NDUFB4 – NADH dehydrogenase [ubiquinone] 1 beta subcomplex subunit 4, Sus scrofa

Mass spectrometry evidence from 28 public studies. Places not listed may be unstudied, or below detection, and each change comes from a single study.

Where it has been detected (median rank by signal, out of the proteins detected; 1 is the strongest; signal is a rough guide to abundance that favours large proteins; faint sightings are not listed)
  heart: rank 140 of 2400 (1 study)
  heart left ventricle: rank 230 of 2400 (2 studies, 150 to 300)
  sperm: rank 270 of 1700 (1 study)
  caudate nucleus: rank 480 of 5100 (1 study)
  cecum: rank 470 of 3500 (1 study)
  skeletal muscle: rank 360 of 1900 (2 studies, 300 to 430)
  heart: rank 350 of 1400 (1 study)
  longissimus dorsi muscle: rank 690 of 5100 (1 study)
  sperm: rank 390 of 1500 (2 studies, 310 to 460)
  vocal fold: rank 410 of 1600 (1 study)
  cerebral cortex: rank 700 of 4600 (1 study)
  duodenum: rank 650 of 3500 (1 study)
  pancreatic ductal organoids: rank 1100 of 8300 (1 study)
  ileum: rank 710 of 3300 (1 study)
  distal colon: rank 700 of 3200 (1 study)
  proximal colon: rank 740 of 3500 (1 study)
  lung: rank 1000 of 6100 (1 study)
  liver: rank 970 of 5600 (1 study)
  stomach pylorus: rank 740 of 3000 (1 study)
  jejunum: rank 910 of 3500 (1 study)
  granulosa cells: rank 940 of 3100 (1 study)
  pancreas: rank 1400 of 6500 (2 studies, 1100 to 1600)
  breast: rank 840 of 2200 (1 study)
  pituitary gland: rank 1500 of 6400 (1 study)
  anterior pituitary cells: rank 1900 of 6400 (1 study)
  oocytes: rank 1000 of 1700 (1 study)
  IPEC-J2 cells (Sus scrofa with Salmonella enterica): rank 1200 of 2100 (1 study)
  peripheral blood mononuclear cells: rank 1600 of 2800 (1 study)
  IPEC-J2 cells: rank 1400 of 2000 (1 study)
  lung: rank 2300 of 4600 (1 study)
  kidney: rank 2200 of 3300 (1 study)
  endometrium: rank 3500 of 5100 (1 study)

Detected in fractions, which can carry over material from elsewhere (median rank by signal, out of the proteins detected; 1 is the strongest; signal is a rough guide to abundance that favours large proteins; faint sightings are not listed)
  gastric parietal cells, stimulation-associated vesicles: rank 460 of 2400 (1 study)
  gastric parietal cells, tubulovesicles: rank 460 of 2400 (1 study)

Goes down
  6 months vs 0 months old, small-body Lijiang pigs — longissimus dorsi muscle of small-body Lijiang pigs — 1.5x (n=3)